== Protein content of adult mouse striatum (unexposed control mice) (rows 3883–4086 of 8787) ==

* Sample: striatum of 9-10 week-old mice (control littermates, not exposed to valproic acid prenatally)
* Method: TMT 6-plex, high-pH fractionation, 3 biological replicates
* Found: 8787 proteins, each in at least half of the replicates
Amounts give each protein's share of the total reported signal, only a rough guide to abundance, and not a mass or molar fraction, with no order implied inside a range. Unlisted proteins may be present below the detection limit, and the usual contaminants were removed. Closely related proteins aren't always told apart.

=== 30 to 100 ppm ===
* Aamdc, Mth938 domain-containing protein
* Acsl5, Long-chain-fatty-acid--CoA ligase 5
* Afg1l, AFG1-like ATPase
* Akap8, A-kinase anchor protein 8
* Aktip, AKT-interacting protein
* Ano8, Anoctamin-8
* Aox1, Aldehyde oxidase 1
* Arxes2, Adipocyte-related X-chromosome expressed sequence 2
* Atg5, Autophagy protein 5
* Atp9b, Probable phospholipid-transporting ATPase IIB
* Bckdhb, 2-oxoisovalerate dehydrogenase subunit beta, mitochondrial
* Bcl2l1, Bcl-2-like protein 1
* Bnip1, Vesicle transport protein SEC20
* Bpnt2, Golgi-resident adenosine 3',5'-bisphosphate 3'-phosphatase
* Ca4, Carbonic anhydrase 4
* Capza1, F-actin-capping protein subunit alpha-1
* Cav1, Caveolin-1
* Cdk13, Cyclin-dependent kinase 13
* Chuk, Inhibitor of nuclear factor kappa-B kinase subunit alpha
* Ciao3, Cytosolic iron-sulfur assembly component 3
* Clic1, Chloride intracellular channel protein 1
* Clip4, CAP-Gly domain-containing linker protein 4
* Cmc1, COX assembly mitochondrial protein homolog
* Cmip, C-Maf-inducing protein
* Cnpy2, Protein canopy homolog 2
* Cog1, Conserved oligomeric Golgi complex subunit 1
* Cog6, Conserved oligomeric Golgi complex subunit 6
* Coil, Coilin
* Commd8, COMM domain-containing protein 8
* Comt, Catechol O-methyltransferase
* Cox7a2l, Cytochrome c oxidase subunit 7A2-like, mitochondrial
* Cpne3, Copine-3
* Csnk1d, Casein kinase I isoform delta
* Ctif, CBP80/20-dependent translation initiation factor
* Cyb5a, Cytochrome b5
* Cyth2, Cytohesin-2
* Cyth3, Cytohesin-3
* Dcaf11, DDB1- and CUL4-associated factor 11
* Dcaf8, DDB1- and CUL4-associated factor 8
* Dcakd, Dephospho-CoA kinase domain-containing protein
* Dclk3, Serine/threonine-protein kinase DCLK3
* Dennd10, DENN domain-containing protein 10
* Dennd6a, Protein DENND6A
* Dgkd, Diacylglycerol kinase delta
* Dnajb5, DnaJ homolog subfamily B member 5
* Dnajc2, DnaJ homolog subfamily C member 2
* Dnajc9, DnaJ homolog subfamily C member 9
* Edil3, EGF-like repeat and discoidin I-like domain-containing protein 3
* Efnb3, Ephrin-B3
* Eif2b4, Translation initiation factor eIF2B subunit delta
* Elfn1, Protein ELFN1
* Emc2, ER membrane protein complex subunit 2
* Enpp2, Autotaxin
* Ergic3, Endoplasmic reticulum-Golgi intermediate compartment protein 3
* Extl2, Exostosin-like 2
* Fam120b, Constitutive coactivator of peroxisome proliferator-activated receptor gamma
* Fam210a, Protein FAM210A
* Fbll1, RNA 2'-O-methyltransferase FBLL1
* Fbxo3, F-box only protein 3
* Fhl2, Four and a half LIM domains protein 2
* Fxyd7, FXYD domain-containing ion transport regulator 7
* Fyttd1, UAP56-interacting factor
* Gab1, GRB2-associated-binding protein 1
* Gale, UDP-glucose 4-epimerase
* Get4, Golgi to ER traffic protein 4 homolog
* Gigyf1, GRB10-interacting GYF protein 1
* Glcci1, Glucocorticoid-induced transcript 1 protein
* Gng11, Guanine nucleotide-binding protein G(I)/G(S)/G(O) subunit gamma-11
* Gnl3l, Guanine nucleotide-binding protein-like 3-like protein
* Gopc, Golgi-associated PDZ and coiled-coil motif-containing protein
* Gorab, RAB6-interacting golgin
* Gtf3c4, General transcription factor 3C polypeptide 4
* Gys1, Glycogen [starch] synthase, muscle
* H1-2, Histone H1.2
* H2bu2, H2B.U histone 2
* Hsd17b8, (3R)-3-hydroxyacyl-CoA dehydrogenase
* Igbp1, Immunoglobulin-binding protein 1
* Inpp4b, Type II inositol 3,4-bisphosphate 4-phosphatase
* Ip6k1, Inositol hexakisphosphate kinase 1
* Ipo13, Importin-13
* Isca1, Iron-sulfur cluster assembly 1 homolog, mitochondrial
* Isoc2a, Isochorismatase domain-containing protein 2A
* Itgb1bp1, Integrin beta-1-binding protein 1
* Kcnip2, A-type potassium channel modulatory protein KCNIP2
* Kcnj10, ATP-sensitive inward rectifier potassium channel 10
* Kctd4, BTB/POZ domain-containing protein KCTD4
* Kdm1a, Lysine-specific histone demethylase 1A
* Kif21b, Kinesin-like protein KIF21B
* Kif3c, Kinesin-like protein KIF3C
* Kirrel3, Kin of IRRE-like protein 3
* Klhl3, Kelch-like protein 3
* Lgalsl, Galectin-related protein
* Lrrc49, Leucine-rich repeat-containing protein 49
* Lrrtm3, Leucine-rich repeat transmembrane neuronal protein 3
* Lsg1, Large subunit GTPase 1 homolog
* Lsm4, U6 snRNA-associated Sm-like protein LSm4
* Lxn, Latexin
* Man1b1, Endoplasmic reticulum mannosyl-oligosaccharide 1,2-alpha-mannosidase
* Map3k10, Mitogen-activated protein kinase kinase kinase 10
* Map6d1, MAP6 domain-containing protein 1
* Mapk8ip1, C-Jun-amino-terminal kinase-interacting protein 1
* Mcur1, Mitochondrial calcium uniporter regulator 1
* Mertk, Tyrosine-protein kinase Mer
* Mfn1, Mitofusin-1
* Mras, Ras-related protein M-Ras
* Mri1, Methylthioribose-1-phosphate isomerase
* Mrpl43, Large ribosomal subunit protein mL43
* Mrpl44, Large ribosomal subunit protein mL44
* Mrpl46, Large ribosomal subunit protein mL46
* Mrps26, Small ribosomal subunit protein mS26
* Mrtfa, Myocardin-related transcription factor A
* Msi2, RNA-binding protein Musashi homolog 2
* Mterf2, Transcription termination factor 2, mitochondrial
* Mul1, Mitochondrial ubiquitin ligase activator of NFKB 1
* Naa50, N-alpha-acetyltransferase 50
* Naca, Nascent polypeptide-associated complex subunit alpha, muscle-specific form
* Naga, Alpha-N-acetylgalactosaminidase
* Nalcn, Sodium leak channel NALCN
* Napepld, N-acyl-phosphatidylethanolamine-hydrolyzing phospholipase D
* Naprt, Nicotinate phosphoribosyltransferase
* Nek9, Serine/threonine-protein kinase Nek9
* Nhlrc2, NHL repeat-containing protein 2
* Nsmf, NMDA receptor synaptonuclear signaling and neuronal migration factor
* Nudt9, ADP-ribose pyrophosphatase, mitochondrial
* Nup88, Nuclear pore complex protein Nup88
* Obi1, ORC ubiquitin ligase 1
* Osbpl3, Oxysterol-binding protein-related protein 3
* Paf1, RNA polymerase II-associated factor 1 homolog
* Pafah1b3, Platelet-activating factor acetylhydrolase IB subunit alpha1
* Palmd, Palmdelphin
* Parp3, Protein mono-ADP-ribosyltransferase PARP3
* Parva, Alpha-parvin
* Pcdhga4, Protocadherin gamma-A4
* Pcmtd1, Protein-L-isoaspartate O-methyltransferase domain-containing protein 1
* Pcp4l1, Purkinje cell protein 4-like protein 1
* Pcyt1a, Choline-phosphate cytidylyltransferase A
* Pdcl, Phosducin-like protein
* Pef1, Peflin
* Pgs1, CDP-diacylglycerol--glycerol-3-phosphate 3-phosphatidyltransferase, mitochondrial
* Pik3c2a, Phosphatidylinositol 4-phosphate 3-kinase C2 domain-containing subunit alpha
* Pld1, Phospholipase D1
* Plgrkt, Plasminogen receptor (KT)
* Pomgnt2, Protein O-linked-mannose beta-1,4-N-acetylglucosaminyltransferase 2
* Ppil1, Peptidyl-prolyl cis-trans isomerase-like 1
* Pptc7, Protein phosphatase PTC7 homolog
* Prkra, Interferon-inducible double-stranded RNA-dependent protein kinase activator A
* Prpsap1, Phosphoribosyl pyrophosphate synthase-associated protein 1
* Ptcd2, Pentatricopeptide repeat-containing protein 2, mitochondrial
* Ptma, Prothymosin alpha
* Rad23a, UV excision repair protein RAD23 homolog A
* Rbbp5, Retinoblastoma-binding protein 5
* Rdh11, Retinol dehydrogenase 11
* Rgs20, Regulator of G-protein signaling 20
* Rint1, RAD50-interacting protein 1
* Rpgr, X-linked retinitis pigmentosa GTPase regulator
* Rpl22, Large ribosomal subunit protein eL22
* Rps27l, Small ribosomal subunit protein eS27-like
* Rragc, Ras-related GTP-binding protein C
* Rtn4rl2, Reticulon-4 receptor-like 2
* Scaf1, Splicing factor, arginine/serine-rich 19
* Shisa9, Protein shisa-9
* Slc39a6, Zinc transporter ZIP6
* Slc4a7, Sodium bicarbonate cotransporter 3
* Slc5a7, High affinity choline transporter 1
* Smarcb1, SWI/SNF-related matrix-associated actin-dependent regulator of chromatin subfamily B member 1
* Smarce1, SWI/SNF-related matrix-associated actin-dependent regulator of chromatin subfamily E member 1
* Smg5, Nonsense-mediated mRNA decay factor SMG5
* Smim12, Small integral membrane protein 12
* Snx18, Sorting nexin-18
* Spen, Msx2-interacting protein
* Srp14, Signal recognition particle 14 kDa protein
* Srsf10, Serine/arginine-rich splicing factor 10
* Stum, Protein stum homolog
* Stx5, Syntaxin-5
* Svil, Supervillin
* Syap1, Synapse-associated protein 1
* Syngr3, Synaptogyrin-3
* Taok3, Serine/threonine-protein kinase TAO3
* Tbc1d22a, TBC1 domain family member 22A
* Timm17b, Mitochondrial import inner membrane translocase subunit Tim17-B
* Tlk1, Serine/threonine-protein kinase tousled-like 1
* Tlnrd1, Talin rod domain-containing protein 1
* Tmed8, Protein TMED8
* Tmeff2, Tomoregulin-2
* Tomm40l, Mitochondrial import receptor subunit TOM40B
* Tor1aip1, Torsin-1A-interacting protein 1
* Tpd52, Tumor protein D52
* Trim33, E3 ubiquitin-protein ligase TRIM33
* Ttc5, Tetratricopeptide repeat protein 5
* Tut4, Terminal uridylyltransferase 4
* Ubap1, Ubiquitin-associated protein 1
* Ube2h, Ubiquitin-conjugating enzyme E2 H
* Ube2r2, Ubiquitin-conjugating enzyme E2 R2
* Ugt8, 2-hydroxyacylsphingosine 1-beta-galactosyltransferase
* Unc5a, Netrin receptor UNC5A
* Unk, RING finger protein unkempt homolog
* Usp34, Ubiquitin carboxyl-terminal hydrolase 34
* Vrk1, Serine/threonine-protein kinase VRK1
* Wars2, Tryptophan--tRNA ligase, mitochondrial
* Wasf2, Actin-binding protein WASF2
* Wdr19, WD repeat-containing protein 19
* Wdr41, WD repeat-containing protein 41
* Wdr82, WD repeat-containing protein 82
* Zfyve28, Lateral signaling target protein 2 homolog